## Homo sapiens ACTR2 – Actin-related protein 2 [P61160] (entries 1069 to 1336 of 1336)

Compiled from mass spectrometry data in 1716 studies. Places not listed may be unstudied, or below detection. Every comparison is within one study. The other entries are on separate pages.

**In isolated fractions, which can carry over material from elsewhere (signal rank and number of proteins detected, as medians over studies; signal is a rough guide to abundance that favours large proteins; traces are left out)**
* kidney organoids, cellular fraction [no. 580 of 4100 (1 study)]
* fibroblasts, organelles (Homo sapiens with Murine respirovirus) [no. 750 of 6700 (1 study)]
* HEK293 cells, chromatin [no. 620 of 4500 (1 study)]
* liver, low-speed pellet [no. 560 of 3600 (1 study)]
* fibroblasts, organelles [no. 760 of 6700 (1 study)]
* SUIT-2 cells, culture medium [no. 400 of 1900 (1 study)]
* kidney organoids, extracellular matrix [no. 550 of 3500 (1 study)]
* umbilical vein endothelial cells, mitochondria (Homo sapiens with Acinetobacter baumannii) [no. 470 of 2600 (1 study)]
* brain microvascular endothelial cells, extracellular vesicles [no. 370 of 1500 (3 studies, 240 to 410)]
* spinal cord, synaptoneurosomes [no. 700 of 5500 (1 study)]
* Expi293F cells, extracellular vesicles [no. 510 of 2900 (1 study)]
* breast cancer cell lines, culture medium [no. 360 of 1500 (1 study)]
* SH-SY5Y cells, plasma membrane [no. 640 of 4600 (1 study)]
* K562 cells, NP-40-soluble fraction [no. 710 of 5400 (1 study)]
* apoptotic bodies, extracellular vesicles [no. 460 of 2200 (1 study)]
* ARPE-19 cells, extracellular vesicles [no. 400 of 1700 (1 study)]
* trophectoderm stem cells, nanovesicles [no. 440 of 2100 (1 study)]
* naive pluripotent stem cells, chromatin [no. 740 of 5600 (1 study)]
* skin, cellular extract [no. 380 of 1500 (1 study)]
* keratinocytes, culture medium [no. 410 of 1600 (1 study)]
* MDA-MB-231 cells, sheddome supernatant [no. 460 of 2100 (1 study)]
* Caco-2 cells, membranes [no. 520 of 2600 (1 study)]
* HD-MB03 cells, nucleus [no. 480 of 2200 (1 study)]
* MCF7 cells, membrane and organelle fraction [no. 440 of 1800 (1 study)]
* NGP cells, plasma membrane [no. 770 of 5500 (1 study)]
* Caco-2 cells, culture medium [no. 480 of 2100 (2 studies, 440 to 520)]
* MOLM-13 cells, mitochondria [no. 480 of 2100 (1 study)]
* HNSCC cell lines, culture medium [no. 580 of 3000 (1 study)]
* HPDE cells, culture medium [no. 470 of 2000 (1 study)]
* white matter, extracellular vesicles [no. 620 of 3500 (1 study)]
* PNT2 cells, membranes [no. 580 of 3000 (1 study)]
* urine, extracellular vesicles [no. 440 of 1700 (5 studies, 280 to 730)]
* LAPC-4 cells, extracellular vesicles [no. 810 of 5600 (1 study)]
* MDA-MB-231 cells, nucleus [no. 740 of 4600 (1 study)]
* HAP1 cells, nucleus [no. 500 of 2100 (1 study)]
* JEG-3 cells, extracellular vesicles [no. 440 of 1600 (1 study)]
* fibroblasts, nucleus (Homo sapiens with Murine respirovirus) [no. 890 of 6600 (1 study)]
* T128 cells, cell surface [no. 580 of 2800 (1 study)]
* glomerulus, cellular fraction [no. 530 of 2300 (1 study)]
* seminal plasma, extracellular vesicles [no. 530 of 2200 (1 study)]
* fibroblasts, nucleus [no. 920 of 6600 (1 study)]
* adipocytes, culture medium [no. 450 of 1600 (1 study)]
* HS-5 cells, culture medium [no. 500 of 1900 (1 study)]
* glioblastoma cells, mitochondria-associated membranes [no. 1000 of 7500 (1 study)]
* 16HBE14o- cells, microvesicles [no. 730 of 3800 (1 study)]
* AC16 cells, extracellular vesicles [no. 540 of 2000 (1 study)]
* EBV B lymphoblastoid cells, cell surface [no. 620 of 2700 (1 study)]
* MIA PaCa-2 cells, culture medium [no. 610 of 2600 (2 studies, 530 to 680)]
* RPE1 cells, chromatin [no. 810 of 4600 (1 study)]
* N/TERT keratinocytes, cell surface [no. 650 of 2800 (1 study)]
* neuroblastoma xenograft, plasma membrane [no. 800 of 4300 (1 study)]
* Huh7 cells, nucleus [no. 800 of 4200 (1 study)]
* fetal cortex cerebroids, soluble ECM fraction [no. 660 of 2800 (1 study)]
* HCT116 cells, culture medium [no. 610 of 2400 (2 studies, 600 to 620)]
* HCT116 cells, cytoplasm [no. 680 of 3000 (2 studies, 560 to 790)]
* SHEP21N cells, membranes [no. 710 of 3200 (1 study)]
* kidney tubulointerstitium, cellular fraction [no. 560 of 2000 (1 study)]
* HCT116 cells, extracellular vesicles [no. 540 of 1800 (1 study)]
* SK-N-BE(2)-C cells, plasma membrane [no. 880 of 4900 (1 study)]
* HEK293 cells, cytosol [no. 750 of 3500 (1 study)]
* NCCIT cells, membranes [no. 740 of 3400 (1 study)]
* HEK293T cells, extracellular vesicles [no. 830 of 4200 (1 study)]
* U2OS cells, mitochondria-enriched membranes [no. 800 of 3900 (1 study)]
* HEK293F cells, microsomes [no. 770 of 3500 (1 study)]
* IMR-5 cells, plasma membrane [no. 890 of 4500 (1 study)]
* retina, RIPA buffer extract [no. 920 of 4600 (1 study)]
* HEK293 cells, culture medium [no. 690 of 2500 (1 study)]
* KM12L4a cells, culture medium [no. 720 of 2700 (1 study)]
* KBM-7 cells, chromatin [no. 780 of 3200 (1 study)]
* brain, sarkosyl-insoluble fraction [no. 690 of 2500 (1 study)]
* angular gyrus, sarkosyl-insoluble fraction [no. 1200 of 7500 (1 study)]
* C-33 A cells, cytoplasm [no. 680 of 2300 (1 study)]
* HCT116 cells, membranes [no. 880 of 3800 (1 study)]
* 16HBE14o- cells, microvesicles (Homo sapiens with Mycobacteroides abscessus) [no. 990 of 4500 (1 study)]
* H1299 cells, nuclear inclusions [no. 860 of 3300 (1 study)]
* HEK293 cells, nucleoplasm [no. 950 of 4000 (1 study)]
* induced pluripotent stem cells, mitochondria-enriched membranes [no. 870 of 3300 (1 study)]
* cerebral cortex, synaptoneurosomes [no. 1100 of 5400 (1 study)]
* hippocampus, lysis buffer extract [no. 1000 of 4300 (1 study)]
* colorectal cancer organoids, culture medium [no. 950 of 3700 (1 study)]
* myoblasts, membranes [no. 870 of 3000 (1 study)]
* HEK293T cells, microsomes [no. 1200 of 5600 (1 study)]
* iPSC-derived motor neurons, synaptosomes [no. 940 of 3300 (1 study)]
* liver, microsomes [no. 1000 of 3800 (1 study)]
* hippocampus, RIPA buffer extract [no. 1100 of 4200 (1 study)]
* HEK293 cells, mitochondria [no. 1400 of 5600 (2 studies, 1200 to 1500)]
* HCT116 cells, nucleus [no. 1300 of 4700 (1 study)]

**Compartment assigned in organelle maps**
* cytoplasm [MRC-5 cells, fibroblasts]
* actin cytoskeleton [U2OS cells, HEK293 cells]

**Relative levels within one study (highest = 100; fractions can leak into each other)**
* Kupffer cells 100, hepatic stellate cells 74, liver sinusoidal endothelial cells 37, hepatocytes 25
* foreskin fibroblasts 100, embryoid bodies 45, induced pluripotent stem cells 44
* HT-29 cells 100, induced pluripotent stem cells 48, RKO cells 48
* foreskin fibroblasts 100, embryonic stem cells 52, embryoid bodies 51
* EBV B lymphoblastoid cells cell surface 100, KOPN-8 cells cell surface 69, BEL-1 cells cell surface 51, REH cells cell surface 31, down to BV-173 cells cell surface 15
* Mono-Mac-6 cells 100, MM1 cells 99, OCI-AML2 cells 92, SKM-1 cells 92, down to ME-1 cells 39
* RPMI-7951 cells 100, G-361 cells 87, SH-4 cells 87, SK-MEL-1 cells 78, down to A375 cells 48
* TALL-104 cells 100, CCRF-SB cells 58, COG-LL-356h cells 57, COG-LL-394h cells 53, down to HPB-ALL cells 28
* AsPC-1 cells 100, Hs 766T cells 79, PL45 cells 48, MIA PaCa-2 cells 48
* foreskin fibroblasts 100, 2102Ep cells 43, embryonic stem cells 39
* iPSC-derived endothelial cells 100, HUVEC 95, induced pluripotent stem cells 29
* fractions of trophectoderm stem cells: extracellular vesicles 100, whole 56, nanovesicles 22
* Jurkat cells 100, CAL-33 cells 76, SK-N-AS cells 63, HEK293T cells 50
* stromal vascular fraction 100, adipocytes 46, white adipose tissue 44
* RPE1 cells 100, U2OS cells 52, HCT116 cells 40, HEK293T cells 35
* SNU-387 cells 100, SNU-182 cells 73, Hep3B cells 58, HuH-1 cells 46, down to HLE cells 36
* NCI-H2030 cells 100, SK-MEL-147 cells 94, LPS141 cells 88, A431 cells 82, down to K562 cells 37
* SW1990 cells 100, Panc 10.05 cells 54, HPAC cells 46, AsPC-1 cells 31, down to MIA PaCa-2 cells 26
* SNU-387 cells 100, SNU-182 cells 74, Hep3B cells 59, HuH-1 cells 47, down to HLE cells 36
* SH-SY5Y cells 100, NLF cells 61, NBL-S cells 49
* KURAMOCHI cells 100, SK-OV-3 cells 78, ES-2 cells 62, CaOV3 cells 58, down to A2780 cells 36
* gastric tumor tissue immune cells 100, gastric tumor stroma 50, gastric tumor tissue 38
* NOMO-1 cells 100, MOLM-16 cells 77, K562 cells 42
* fractions of HEK293T cells: microsomes 100, whole 92, SEC61b-positive ER membrane vesicles 57

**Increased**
* blood plasma fractions of elderly patients after depletion of abundant proteins | activated platelet-rich plasma vs platelet-poor plasma | 9.6-fold (n=32)
* human Calu-3 cells | SARS-CoV-2 infection (24 h) vs mock | 1.3-fold (n=3)
* engineered cardiac microtissues from human embryonic stem cell-derived cardiomyocytes and fibroblasts | hESC-macrophage engraftment vs no macrophages, day 3 | 2-fold (n=7)
* human cerebral organoids derived from stem cells | day 70 vs day 0 of differentiation | 1.8-fold (n=4)
* human cerebral organoids derived from stem cells | day 120 vs day 0 of differentiation | 2-fold (n=4)
* cortical neurons differentiated from human induced pluripotent stem cells vs neural progenitor cells differentiated from human induced pluripotent stem cells | neurons vs neural progenitor cells | 1.7-fold (n=6)
* 10-week cortical organoids differentiated from human induced pluripotent stem cells vs human induced pluripotent stem cells (UCLiOO017-A-1 line) | cortical organoids (IDMA medium) vs undifferentiated iPSCs | 4-fold (n=3)
* 10-week cortical organoids differentiated from human induced pluripotent stem cells vs human induced pluripotent stem cells (UCLiOO017-A-1 line) | cortical organoids (BrainPhys medium) vs undifferentiated iPSCs | 3.7-fold (n=3)
* human neocortex-derived neuroepithelial stem cell cultures | 120 days of differentiation vs undifferentiated stem cells | 2.3-fold (n=2)
* esophageal biopsies from humans | Barrett's esophagus vs normal esophagus | 1.7-fold (n=5)
* microdissected parenchymal regions of pancreas from pancreatic ductal adenocarcinoma patients | neoplastic parenchyma vs histologically healthy acinar parenchyma | 1.5-fold (n=9)
* nuclear fraction of primary human foreskin fibroblasts | HSV-1 RF (3 h) vs mock | 1.7-fold (n=3)
* urea-soluble insoluble fraction of human HEK293 cells transfected with huntingtin exon 1 constructs | Httex1 72Q vs Httex1 16Q | 2.2-fold (n=3)
* urea-soluble insoluble fraction of human HEK293 cells transfected with huntingtin exon 1 constructs | Httex1 72Q-GFP vs GFP alone | 3.9-fold (n=3)
* human HEK293T cells | MG132 vs DMSO in cysteine-free medium | 1.9-fold (n=4)
* human HL-60 cells | ATRA (10 µM, 72 h) vs no ATRA, wild type | 1.5-fold (n=2)
* human imBMEP-A immortalized bone marrow erythroid progenitor cells | day 7 vs day 0 of differentiation | 1.5-fold (n=8)
* human hiPSC-derived Ngn2-induced neurons vs human hiPSCs | Ngn2-induced neurons (18 days) vs hiPSCs | 1.8-fold (n=2)
* H9 human embryonic stem cells differentiating into induced neurons by NGN2 induction | day 8 vs day 0 of neuronal differentiation | 1.4-fold (n=2)
* H9 human embryonic stem cells differentiating into induced neurons by NGN2 induction | day 10 vs day 0 of neuronal differentiation | 1.5-fold (n=2)
* H9 human embryonic stem cells differentiating into induced neurons by NGN2 induction | day 12 vs day 0 of neuronal differentiation | 1.5-fold (n=2)
* human iPSC-derived NGN2-induced glial-free excitatory neurons (igNeurons) differentiated from iPSCs | 9 days of differentiation vs undifferentiated iPSCs | 1.9-fold (n=3)
* human iPSC-derived NGN2-induced glial-free excitatory neurons (igNeurons) differentiated from iPSCs | day 40 neurons vs undifferentiated iPSCs | 2-fold (n=3)
* human iPSC-derived endothelial cells vs human induced pluripotent stem cells | iPSC-derived endothelial cells (day 21) vs undifferentiated iPSCs | 3.2-fold (n=3)
* human induced pluripotent stem cells differentiated into keratinocytes in culture | day 17 of differentiation vs day 0 | 2.6-fold (n=5)
* human KOLF2.1J iPSCs differentiated into neurons in culture | day 10 of neuronal differentiation vs undifferentiated iPSCs | 1.8-fold (n=5)
* human KOLF2.1J iPSCs differentiated into neurons in culture | day 14 of neuronal differentiation vs undifferentiated iPSCs | 2.1-fold (n=5)
* human KOLF2.1J iPSCs differentiated into neurons in culture | day 21 of neuronal differentiation vs undifferentiated iPSCs | 2.1-fold (n=5)
* human KOLF2.1J iPSCs differentiated into neurons in culture | day 28 of neuronal differentiation vs undifferentiated iPSCs | 2-fold (n=5)
* human Ff-I01 iPSCs differentiated into hepatocyte-like cells in 2D culture | day 4 of differentiation vs day 0 iPSCs | 1.3-fold (n=2)
* human Ff-I01 iPSCs differentiated into hepatocyte-like cells in 2D culture | day 17 of differentiation vs day 0 iPSCs | 1.7-fold (n=2)
* human Ff-I01 iPSCs differentiated into hepatocyte-like cells in 2D culture | day 21 of differentiation vs day 0 iPSCs | 1.7-fold (n=3)
* human jejunal enteroids derived from adult stem cells | apical-out suspension culture vs Matrigel culture, both in differentiation medium for 6 days | 1.8-fold (n=4)
* formalin-fixed paraffin-embedded kidney transplant biopsies from patients | polyomavirus BK nephropathy vs stable graft function control | 3.1-fold (n=5, technical repeats)
* formalin-fixed paraffin-embedded liver tissue from patients with hepatocellular carcinoma | lymphocyte-rich hepatocellular carcinoma vs adjacent normal tissue | 1.7-fold (n=13)
* RIPA-soluble protein fraction of human liver tissue | severe alcohol-related hepatitis vs healthy liver | 1.8-fold (n=11)
* human LUHMES cells differentiated towards neurons in culture | day 15 of differentiation vs day 0, wild type | 1.8-fold (n=3)
* membrane proteins from human lung adenocarcinoma cell lines | CL1-5 cell line vs CL1-0 cell line | 2.9-fold (n=3)
* airway cells laser-microdissected from human lung tissue sections | fibrotic uninvolved airways vs non-fibrotic control airways | 2-fold (n=6)
* airway cells laser-microdissected from human lung tissue sections | fibrotic honeycomb airways vs non-fibrotic control airways | 2.4-fold (n=6)
* human MDA-MB-231 breast cancer cells | palbociclib (7 days) vs DMSO, in serum-containing medium | 1.4-fold (n=2)
* human MDA-MB-231 breast cancer cells | palbociclib (7 days) vs DMSO, serum-free medium for the last 24 h | 1.4-fold (n=3)
* serum-free culture medium of human MDA-MB-231 breast cancer cells | palbociclib (7 days) vs DMSO | 1.4-fold (n=3)
* formalin-fixed paraffin-embedded pancreas tissue from people | acinar cell carcinoma vs normal | 1.5-fold (n=9)
* formalin-fixed paraffin-embedded pancreas tissue from people | pancreatoblastoma vs normal | 1.6-fold (n=9)
* formalin-fixed paraffin-embedded pancreas tissue from people | pancreatic ductal adenocarcinoma vs normal | 2.4-fold (n=9)
* human SH-SY5Y neuroblastoma cells | FT671 vs DMSO, undifferentiated | 1.5-fold (n=3)
* full-thickness skin biopsies from leg wounds of healthy older adults | 7 days after wounding vs 1 day after wounding | 1.3-fold (n=14)
* sonicate fluid from arthroplasty components removed at revision surgery from people | periprosthetic joint infection vs non-infectious arthroplasty failure | 1.8-fold (n=24)
* urine of adult people | CKD stage 5 vs CKD stage 1 | 5.6-fold (n=9)
* urine of human adults | Crohn's disease vs ulcerative colitis | 2.1-fold (n=50)
* urine of people in living kidney transplantation | recipients 4 weeks after transplantation vs donors before transplantation | 1.9-fold (n=23)

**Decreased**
* human A1847 ovarian cancer cells | dBET6-resistant vs parental | 2-fold (n=4)
* human A1847 ovarian cancer cells | thalidomide-degrader-resistant vs parental | 2.1-fold (n=4)
* albumin-depleted amniotic fluid from pregnant women | about 31-33 weeks vs about 26 weeks of gestation | 1.3-fold (n=7)
* primary human brain astrocytes cultured from healthy cortical tissue | SARS-CoV-2 infection vs mock | 1.4-fold (n=3)
* primary human brain astrocytes cultured from healthy cortical tissue | HIV-1 and SARS-CoV-2 co-infection vs mock | 1.6-fold (n=3)
* primary B cells isolated from human peripheral blood and cultured | EBV infection (2 days) vs uninfected | 1.5-fold (n=3)
* primary B cells isolated from human peripheral blood and cultured | EBV infection (4 days) vs uninfected | 1.7-fold (n=3)
* primary B cells isolated from human peripheral blood and cultured | EBV infection (7 days) vs uninfected | 1.8-fold (n=3)
* primary B cells isolated from human peripheral blood and cultured | EBV infection (14 days) vs uninfected | 1.7-fold (n=3)
* primary B cells isolated from human peripheral blood and cultured | EBV infection (28 days) vs uninfected | 1.7-fold (n=3)
* high-abundance-protein-depleted serum from adult humans | COVID-19 patients vs healthy controls | 1.4-fold (n=7)
* human bone marrow-derived mesenchymal stromal cells expanded in culture | adipogenic differentiation (14 days) vs undifferentiated | 1.9-fold (n=5)
* human C3A hepatocellular carcinoma cells | 3D culture vs 2D culture | 1.5-fold (n=3)
* human neocortex-derived neuroepithelial stem cell cultures | 60 days of differentiation vs undifferentiated stem cells | 1.9-fold (n=3)
* human neocortex-derived neuroepithelial stem cell cultures | 90 days of differentiation vs undifferentiated stem cells | 1.8-fold (n=3)
* human HFF-1 foreskin fibroblasts | HCMV infection (72 h) vs mock, in wild-type cells | 1.8-fold (n=4)
* human HMC3 microglial cells | narciclasine (24 h) vs DMSO | 1.5-fold (n=3)
* human HMC3 microglial cells | Torin2 (24 h) vs DMSO | 1.7-fold (n=3)
* human Huh7 hepatoma cells | MERS-CoV infection (24 h) vs mock | 1.4-fold (n=3)
* human induced pluripotent stem cells 201B7 vs human dermal fibroblasts HDF1388 in culture | iPSC 201B7 vs parental dermal fibroblasts | 2.5-fold (n=3)
* human K029A melanoma cells | chronic BRAF-inhibitor resistant vs parental, both DMSO-treated | 1.3-fold (n=3)
* immortalized human KM155C25 skeletal muscle satellite cells | differentiation day 3 (72 h) vs proliferating myoblasts (day -1) | 1.5-fold (n=3)
* immortalized human KM155C25 skeletal muscle satellite cells | differentiation day 4 (96 h) vs proliferating myoblasts (day -1) | 1.6-fold (n=3)
* fresh-frozen tumour tissue from patients with liver or bile duct cancers | hepatocellular carcinoma vs intrahepatic cholangiocarcinoma on normal liver | 2.4-fold (n=6)
* human LNCaP prostate cancer cells vs human RWPE-1 benign prostate epithelial cells | LNCaP prostate cancer cells vs benign RWPE-1 cells, both in MEM | 1.6-fold (n=3)
* whole saliva of adults aged 55-64 years | periodontitis vs periodontally healthy | 1.6-fold (n=15)
* formalin-fixed paraffin-embedded soft tissue sarcoma tumours from patients | leiomyosarcoma vs undifferentiated pleomorphic sarcoma | 2-fold (n=10)
* formalin-fixed paraffin-embedded soft tissue sarcoma tumours from patients | synovial sarcoma vs undifferentiated pleomorphic sarcoma | 2.1-fold (n=8)
* in vitro stimulated primary human T cells | chronic vs acute stimulation at day 6 | 1.7-fold (n=3)
* in vitro stimulated primary human T cells | chronic vs acute stimulation at day 8 | 1.8-fold (n=3)
* extracellular vesicles from human U266 multiple myeloma cells vs extracellular vesicles from human MM.1s multiple myeloma cells | U266 EVs vs MM.1s EVs | 2.1-fold (n=3)

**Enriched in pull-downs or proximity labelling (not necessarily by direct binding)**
* anti-HA pull-downs from human A549 cells constitutively expressing HA-tagged proteins | HA-ATL3 pull-down vs HA tag alone, mock-infected | 4.2-fold (n=4)
* StcE E447D mucin pull-downs from human Capan-2 pancreatic cancer cell lysate vs human Capan-2 pancreatic cancer cell lysate | StcE E447D pull-down vs unenriched lysate | 43-fold (n=3)
* anti-GFP pull-downs from human cultured cells | SNCA(DM)-EGFP-NLS pull-down vs EGFP-NLS alone | quantified only in SNCA-NLS (n=3)
* anti-FLAG pull-downs from human HCT116 cells | FLAG-BGRL pull-down vs empty vector | 2.1-fold (n=6)
* anti-GFP pull-downs from human HCT116 cells | UTP4-GFP pull-down vs control | 2.6-fold (n=3)
* streptavidin pull-downs of biotinylated proteins from human HEK293 Flp-In T-REx cells carrying BirA*-FLAG-HDLBP | BirA*-FLAG-HDLBP induced (doxycycline) vs uninduced, both with biotin | quantified only in HDLBP BioID (n=2)
* streptavidin pull-downs of biotinylated proteins from human HEK293 cells expressing BioID2 fusions | nsp1-BioID2 pull-down vs BioID2-HA control pull-down | 7.5-fold (n=2)
* streptavidin pull-downs of biotinylated proteins from human HEK293 Flp-In T-REx cells expressing FLAG-TurboID constructs | RNPS1 RRM-TurboID vs NLS-TurboID control | quantified only in RNPS1 RRM (n=4)
* Strep-Tactin pull-downs from human HEK293T cells | AKAP2 pull-down vs empty vector pull-down | quantified only in AKAP2 bait (n=3)
* anti-FLAG pull-downs from human HEK293T cells transfected with 3xFLAG-tagged constructs | 3xFLAG-SidL-H571A pull-down vs 3xFLAG-GFP pull-down | quantified only in SidL-H571A bait (n=3)
* anti-FLAG pull-downs from human HKE3 cells | FLAG-BGRL pull-down vs empty vector | 2.7-fold (n=8)
* anti-GFP pull-downs from hTERT-immortalized human umbilical vein endothelial cells | ArpC5-GFP pull-down vs GFP alone, not infected | quantified only in ArpC5, uninfected (n=3, technical repeats)
* anti-GFP pull-downs from hTERT-immortalized human umbilical vein endothelial cells | ArpC5-GFP pull-down vs GFP alone, infected with Neisseria meningitidis | quantified only in ArpC5, infected (n=3, technical repeats)
* anti-AAK1 immunoprecipitates from human hTERT RPE1 cells | anti-AAK1 IP from wild-type vs AAK1 knockout cells | 8.9-fold (n=4)
* immunoprecipitates from human induced pluripotent stem cells | anti-FUS IP vs anti-Flag control IP, wild-type, RNase-treated lysate | quantified only in WT RNase FUS IP (n=3)
* StcE E447D mucin pull-downs from human K562 leukemia cell lysate vs human K562 leukemia cell lysate | StcE E447D pull-down vs unenriched lysate | 30-fold (n=3)
* normal tumor-adjacent lung tissue of non-small cell lung cancer patients | probe-labelled vs no-probe control, in normal tumor-adjacent tissue | 2.1-fold (n=10)
* anti-EVI1 immunoprecipitates from nuclear lysates of human MUTZ3 cells vs IgG control immunoprecipitates from nuclear lysates of human MUTZ3 cells | EVI1 IP vs IgG IP, in 4x PLASS control cells | quantified only in EVI1 IP PLASS (n=3)
* streptavidin pull-downs from human cells with doxycycline-induced NRAS Q61R expression after 14 days of senescence induction | 673A-Ald probe pull-down vs DMSO no-probe control | 2.6-fold (n=4)
* StcE E447D mucin pull-downs from human OVCAR-3 ovarian cancer cell lysate vs human OVCAR-3 ovarian cancer cell lysate | StcE E447D pull-down vs unenriched lysate | 22-fold (n=3)
* streptavidin pull-downs from patient-derived glioblastoma culture U3017MG | surface-biotinylated capture vs control capture, hypoxia | quantified only in Surface hypoxia (n=3)
* streptavidin pull-downs from patient-derived glioblastoma culture U3017MG | endocytosed biotinylated capture vs control capture, hypoxia | quantified only in Endocytosed hypoxia (n=3)
* anti-ITM2B immunoprecipitates from post-mortem human retina | mouse anti-ITM2B pull-down vs mouse IgG control | 7.7-fold (n=3, technical repeats)
* StcE E447D mucin pull-downs from human SK-BR-3 breast cancer cell lysate vs human SK-BR-3 breast cancer cell lysate | StcE E447D pull-down vs unenriched lysate | 27-fold (n=3)
* anti-TBC1D4 immunoprecipitates from human skeletal muscle | anti-TBC1D4 pull-down (basal) vs control IgG | quantified only in Basal (n=4)
* anti-TBC1D4 immunoprecipitates from human skeletal muscle | anti-TBC1D4 pull-down (insulin-stimulated) vs control IgG | quantified only in Insulin (n=4)

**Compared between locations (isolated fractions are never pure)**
* Homo sapiens | embryonal carcinoma cells vs foreskin fibroblasts | 2-fold lower (n=3)
* Homo sapiens A549 cells | late vs early endosomes, infected without amphotericin B | 1.5-fold lower (n=3)
* Homo sapiens | primary adipocytes vs stromal vascular fraction | 2.2-fold lower (n=7)
* guanidine-HCl extracts of thoracic aortic aneurysm tissue from patients | anion exchange late peak vs early peak | 1.6-fold higher (n=3)
* archival FFPE triple-negative breast cancer tissue, laser-microdissected cellular neighborhoods | immune-enriched vs tumor-enriched cellular neighborhood | 2.1-fold higher (n=4)
* Homo sapiens | cancer-associated fibroblasts vs cancer cell lines | 2.2-fold higher (n=3)
* Homo sapiens CD4+ T cells | nucleus vs cytosol, resting cells | 2.3-fold lower (n=3)
* Homo sapiens CD4+ T cells | membrane/organelle fraction vs cytosol, resting cells | 3.3-fold lower (n=3)
* Homo sapiens | CD8+ T cells vs B cells | 1.5-fold higher (n=4)
* cortical brain tissue of healthy adult humans | isolated cerebral vessels vs bulk cortical tissue | 3-fold lower (n=4)
* conditioned medium of human DiFi colorectal cancer cells | supermeres vs extracellular vesicle pellet, 3D culture | 2.3-fold lower (n=3)
* Homo sapiens | embryonic stem cells vs foreskin fibroblasts | 2.5-fold lower (n=3)
* Homo sapiens | fibroblasts vs iPSCs | 2.2-fold higher (n=3)
* Homo sapiens | foreskin fibroblasts vs H9 embryonic stem cells | 1.9-fold higher (n=3)
* Homo sapiens | foreskin fibroblasts vs HS980 embryonic stem cells | 1.7-fold higher (n=3)
* Homo sapiens foreskin fibroblasts | nuclear vs cytoplasmic fraction, mock-infected | 3.2-fold higher (n=3)
* Homo sapiens hCMEC/D3 cells | plasma membrane vs crude membrane in hCMEC/D3 cells | 1.5-fold higher (n=3)
* Homo sapiens | hepatic stellate cells vs hepatocytes | 2.8-fold higher (n=3)
* Homo sapiens | HT-29 cells vs iPSCs | 2.1-fold higher (n=3)
* Homo sapiens | HUVECs vs iPSCs | 2.9-fold higher (n=3)
* Homo sapiens iPSC-derived cortical neurons | neurites vs somata, wild-type ZNF804A | 2.2-fold higher (n=5)
* extracellular vesicles from conditioned medium of human Jurkat cells | 30,000 g pellet vs 10,000 g pellet | 1.8-fold higher (n=3)
* extracellular vesicles from conditioned medium of human Jurkat cells | 100,000 g pellet vs 10,000 g pellet | 2.8-fold higher (n=3)
* Homo sapiens | KURAMOCHI vs OVSAHO cells | 1.9-fold higher (n=6)
* Homo sapiens | KURAMOCHI vs NIHOVCAR3 cells | 1.8-fold higher (n=6)
* Homo sapiens | KURAMOCHI vs CAOV3 cells | 1.6-fold higher (n=6)
* Homo sapiens | MCF-7 vs HEK293 cells | 1.7-fold higher (n=3)
* Homo sapiens | stroma vs tumor epithelium | 1.7-fold higher (n=15)
* Homo sapiens | PC3 vs 22RV1 cells, both vehicle controls in full medium | 1.6-fold higher (n=2)
* Homo sapiens prefrontal cortex | large EVs vs small EVs, both from non-demented controls | 4-fold lower (n=3, technical repeats)
* human SW480 colorectal cancer cells | small extracellular vesicles vs cell lysate | 8.5-fold higher (n=3)
* human SW480 colorectal cancer cells | large extracellular vesicles vs cell lysate | 9.2-fold higher (n=3)
* human SW480 colorectal cancer cells | small membrane-bound remnants vs cell lysate | 4.3-fold higher (n=3)
* human SW620 colorectal cancer cells | small extracellular vesicles vs cell lysate | 13-fold higher (n=3)
* human SW620 colorectal cancer cells | large extracellular vesicles vs cell lysate | 13-fold higher (n=3)
* human SW620 colorectal cancer cells | small membrane-bound remnants vs cell lysate | 4.9-fold higher (n=3)
* Homo sapiens | fibroblast-like synoviocytes vs mesenchymal stromal cells | 1.6-fold lower (n=5)
* Homo sapiens | synovial fluid vs blood plasma | 2.6-fold higher (n=9)
* Homo sapiens trophectoderm stem cells | extracellular vesicles vs whole cell lysate | 1.9-fold higher (n=6)
* Homo sapiens | whole adipose tissue vs stromal vascular fraction | 2.2-fold lower (n=7)

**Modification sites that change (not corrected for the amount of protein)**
* K118 ubiquitination (GlyGly-Lys) (P61160): human A549-ACE2 cells | SARS-CoV-2 infection (24 h) vs mock | 1.9-fold lower (n=4)
* K331 ubiquitination (GlyGly-Lys) (P61160): human A549-ACE2 cells | SARS-CoV-2 infection (24 h) vs mock | 2.5-fold lower (n=4)
* K381 acetylation (P61160): human HAP1 cells | HDAC2 knockout with catalytically inactive HDAC2 vs wild type | 1.6-fold lower (n=3)
* K381 acetylation (P61160): human HAP1 cells | HDAC3 knockout with catalytically inactive HDAC3 vs wild type | 1.5-fold lower (n=3)
* K46 ubiquitination (GlyGly-Lys) (P61160): human A549-ACE2 cells | SARS-CoV-2 infection (24 h) vs mock | 2.2-fold lower (n=4)
* T117 phosphorylation (P61160): human PANC-1 pancreatic carcinoma cells | vvDD-IL2 vaccinia virus infection vs mock | 1.4-fold lower (n=4)